# Ercc1, ERCC excision repair 1, endonuclease non-catalytic subunit, Rattus norvegicus

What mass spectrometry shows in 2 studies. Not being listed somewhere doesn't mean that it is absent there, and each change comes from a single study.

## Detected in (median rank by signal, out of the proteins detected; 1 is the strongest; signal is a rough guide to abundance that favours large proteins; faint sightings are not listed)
neurointermediate lobe of pituitary | no. 4200 of 6800 (1 study)
INS-1E cells | no. 6800 of 10000 (1 study)

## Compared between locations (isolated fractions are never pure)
nucleus vs total lysate — Rattus norvegicus INS-1E cells — 2.3-fold higher (n=3)